## Smad3 Mothers against decapentaplegic homolog 3 in Mus musculus

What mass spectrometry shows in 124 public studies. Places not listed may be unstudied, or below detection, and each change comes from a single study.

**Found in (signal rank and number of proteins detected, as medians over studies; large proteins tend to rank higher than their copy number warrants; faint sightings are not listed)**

  blood myeloid cells; rank 1300 of 6000 (1 study)
  somites; rank 1800 of 7500 (1 study)
  anterior presomitic mesoderm; rank 1900 of 7500 (1 study)
  peritoneal macrophages; rank 2000 of 6800 (1 study)
  posterior presomitic mesoderm; rank 2100 of 7400 (1 study)
  γδT17 cells; rank 1900 of 6100 (1 study)
  dentate gyrus; rank 1900 of 4700 (1 study)
  tenocytes; rank 2200 of 6200 (1 study)
  IMG microglial cells; rank 2600 of 8100 (1 study)
  ovary; rank 2400 of 6900 (2 studies, 2000 to 2800)
  late 1-cell embryo; rank 2100 of 5200 (2 studies, 1200 to 3000)
  natural killer cells; rank 2100 of 4600 (1 study)
  microglia; rank 2500 of 6300 (7 studies, 1500 to 5100)
  T-cell blasts; rank 2000 of 4100 (1 study)
  CD8+ T cells; rank 2600 of 6500 (6 studies, 1500 to 3900)
  subcutaneous adipose tissue; rank 3000 of 8700 (1 study)
  primary neurons; rank 3100 of 9200 (1 study)
  MH22a cells; rank 2600 of 6300 (1 study)
  hippocampus; rank 2500 of 5600 (4 studies, 1900 to 5200)
  visceral adipose tissue; rank 3200 of 8700 (1 study)
  CD4+ T cells; rank 2800 of 6600 (6 studies, 2100 to 4300)
  Th2 cells; rank 3000 of 7100 (1 study)
  thymus; rank 3200 of 7800 (3 studies, 1900 to 5400)
  spinal cord macrophages; rank 3300 of 8400 (1 study)
  midbrain; rank 2700 of 5100 (1 study)
  cultured microglia; rank 3200 of 7000 (1 study)
  BV-2 cells; rank 2800 of 5300 (2 studies, 1700 to 3900)
  cerebral cortex; rank 3200 of 7000 (2 studies, 2600 to 3900)
  AML12 cells; rank 2900 of 5800 (2 studies, 2800 to 3000)
  primary myoblasts; rank 3000 of 6000 (1 study)
  embryo; rank 2900 of 5400 (2 studies, 2100 to 3600)
  circle of Willis; rank 2500 of 4000 (1 study)
  colon (Mus musculus with Citrobacter rodentium); rank 2700 of 4700 (1 study)
  lung fibroblasts; rank 3300 of 7100 (1 study)
  mesangial cells; rank 2400 of 3500 (1 study)
  pancreas; rank 3500 of 7400 (2 studies, 3100 to 3900)
  pancreatic cancer cells; rank 3400 of 7100 (1 study)
  head; rank 3100 of 5800 (1 study)
  T cells; rank 2600 of 4000 (1 study)
  late 2-cell embryo; rank 3000 of 5200 (2 studies, 2600 to 3400)
  podocytes; rank 3600 of 7400 (1 study)
  brown adipose tissue; rank 3700 of 7900 (1 study)
  lung; rank 3800 of 7900 (7 studies, 2200 to 5400)
  spleen; rank 3500 of 6600 (5 studies, 1900 to 5400)
  mIMCD3 cells; rank 3200 of 5400 (1 study)
  muscle stem cells; rank 3400 of 5900 (2 studies, 2700 to 4100)
  thoracic aorta; rank 4000 of 7900 (1 study)
  cortical neurons; rank 4200 of 8600 (1 study)
  colon epithelial cells; rank 4100 of 7700 (1 study)
  liver; rank 3900 of 6900 (4 studies, 2600 to 6900)
  peritoneal exudate cells; rank 3300 of 4700 (1 study)
  embryonic stem cells; rank 3700 of 5700 (3 studies, 1900 to 3900)
  neocortex; rank 3500 of 5100 (1 study)
  cardiac outflow tract; rank 4000 of 6200 (1 study)
  activated B cells; rank 4400 of 7800 (2 studies, 3600 to 5300)
  embryonic fibroblasts; rank 4200 of 6900 (9 studies, middle half 3600 to 4300)
  fibroblasts; rank 4000 of 6400 (2 studies, 2600 to 5400)
  striatum; rank 4600 of 7800 (3 studies, 2200 to 4600)
  embryo head; rank 4500 of 7400 (1 study)
  kidney; rank 4600 of 7400 (5 studies, 2500 to 6600)
  brain endothelial cells; rank 4500 of 7200 (1 study)
  blood progenitor cells; rank 4900 of 8300 (1 study)
  prefrontal cortex; rank 4300 of 6200 (1 study)
  splenic red pulp macrophages; rank 4400 of 6400 (1 study)
  forebrain; rank 4800 of 7600 (1 study)
  kidney glomerulus; rank 5400 of 8800 (1 study)
  glomeruli; rank 5800 of 9700 (1 study)
  brain; rank 5500 of 8700 (2 studies, 4900 to 6100)
  testis; rank 5900 of 9600 (2 studies, 5100 to 6800)
  colon; rank 6000 of 8800 (3 studies, 3900 to 6100)

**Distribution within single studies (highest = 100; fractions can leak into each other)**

  microglia 100, cultured microglia 23, BV-2 cells 14
  fractions of 4T1 cells: small extracellular vesicles 100, large extracellular vesicles 49, blebbisomes 33, 2800 g pellet 23, down to motile vesicles 13

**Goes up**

  activated vs naive [primary B cells from mouse lymph nodes]: 5.8-fold (n=3)
  anti-IgM + anti-CD40 (40 h) vs naive [B cells purified from lymph nodes of adult C57BL/6 mice]: 1.9-fold (n=3)
  anti-IgM + IL-4 (40 h) vs naive [B cells purified from lymph nodes of adult C57BL/6 mice]: 3.5-fold (n=3)
  4 weeks vs 1 week of age [brain of C57BL/6J mice]: 1.6-fold (n=9)
  FOXK1 overexpression vs empty vector, both activated with CD3/CD28 for 24 h [primary CD4+ T cells from mice transduced with a Foxk1 vector vs primary CD4+ T cells from mice transduced with an empty vector]: 1.6-fold (n=4)
  FOXK1 overexpression vs empty vector, both activated with CD3/CD28 for 48 h [primary CD4+ T cells from mice transduced with a Foxk1 vector vs primary CD4+ T cells from mice transduced with an empty vector]: 2-fold (n=4)
  C. rodentium-attached vs non-attached cells, wild-type infection at 6 dpi [EpCAM+ colonic epithelial cells sorted from distal colon of C57BL/6 mice]: 1.5-fold (n=3)
  2i + LIF medium vs serum + LIF medium [46C mouse embryonic stem cells]: 1.7-fold (n=2)
  96 h vs 0 h [mouse embryonic stem cell-derived gastruloids]: quantified only in 96 h (n=3)
  late 1-cell embryos vs MII oocytes [late 1-cell embryos of B6D2F1 mice vs metaphase II oocytes of B6D2F1 mice]: 4-fold (n=2)
  late 1-cell embryo vs MII oocyte [mouse oocytes and preimplantation embryos]: 2-fold (n=3)
  Slc6a6 (TauT) knockout vs wild type [Lin-negative leukemia stem cells sorted from spleens of leukemic mice]: 2.1-fold (n=5)
  MC38 liver metastases vs intact liver [decellularized and ECM-enriched liver of C57BL/6 mice]: 7-fold (n=4)
  hepatocyte-specific Atg7 knockout vs control [cytoplasmic fraction of livers from 3-month-old C57BL/6 mice]: 6.1-fold
  hepatocyte Atg7 knockout with p62 S351A vs control [cytoplasmic fraction of livers from 3-month-old C57BL/6 mice]: 11-fold

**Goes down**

  Compound 27 Elovl1 inhibitor (7 days) vs vehicle [membrane fraction of bone marrow cells from INR leukemic mice co-cultured with bone marrow endothelial cells]: 2.4-fold (n=3)
  CD3/CD28 activation for 24 h vs non-stimulated, empty vector [primary CD4+ T cells from mice transduced with an empty vector]: 1.8-fold (n=4)
  CD3/CD28 activation for 48 h vs non-stimulated, empty vector [primary CD4+ T cells from mice transduced with an empty vector]: 2.4-fold (n=4)
  DSS colitis day 80 vs healthy [decellularized extracellular matrix of colon from mice]: 2.1-fold (n=5)
  CRM12 C. rodentium-attached cells (6 dpi) vs uninfected [EpCAM+ colonic epithelial cells sorted from distal colon of C57BL/6 mice]: 1.5-fold (n=3)
  Beng50 vs untreated, wild-type cells [cultured mouse cells with wild-type ZNG1]: quantified only in WT untreated (n=4)
  oxaliplatin (50 uM, 48 h) vs vehicle [cultured dorsal root ganglion explants of adult wild-type mice]: 2.7-fold (n=4)
  cycloheximide (12 h) vs untreated (12 h) [cultured early preimplantation embryos of mice]: 2.5-fold (n=2)
  48 h of epiblast-like cell induction vs untreated [mouse embryonic stem cells (E14TG2a) differentiated towards epiblast-like cells]: 1.8-fold (n=4)
  4 weeks vs 1 week of age [kidney of C57BL/6J mice]: 2.5-fold (n=10)
  APP NL-G-F knock-in vs wild type, 12 months old [CD11b-positive microglia isolated from cerebrum of mice]: 2.1-fold (n=3)

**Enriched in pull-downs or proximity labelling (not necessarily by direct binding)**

  FLAG-C18ORF25 pull-down vs FLAG-GFP alone, basal state [anti-FLAG pull-downs from mouse C2C12 myotubes expressing FLAG-C18ORF25 vs anti-FLAG pull-downs from mouse C2C12 myotubes expressing FLAG-GFP]: 2.2-fold (n=4)
  TRIB3-tGFP pull-down vs tGFP alone [TurboGFP-Trap pull-downs from mouse IBA brown pre-adipocyte cells with doxycycline-inducible tGFP constructs]: 2.3-fold (n=3)

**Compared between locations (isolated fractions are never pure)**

  MoVes vs small EVs [extracellular vesicles from mouse 4T1 breast cancer cells]: 6.8-fold lower (n=3)
  MoVes vs large EVs [extracellular vesicles from mouse 4T1 breast cancer cells]: 4.3-fold lower (n=3)
  exosomes vs parental cell lysate [Mus musculus T-cell blasts]: 1.7-fold higher (n=3)
  thymus vs spleen [Mus musculus]: 1.6-fold higher (n=3)

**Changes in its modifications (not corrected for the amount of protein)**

  T8 phosphorylation (Q8BUN5): Fgfr2 lacking exon 18 overexpression vs GFP [mouse NMuMG mammary epithelial cells stably expressing the indicated construct]: 1.8-fold higher (n=4)
  T8 phosphorylation (Q8BUN5): Fgfr2 lacking exon 18 fused to Bicc1 vs full-length Fgfr2 fused to Bicc1 [mouse NMuMG mammary epithelial cells stably expressing the indicated construct]: 1.8-fold higher (n=3)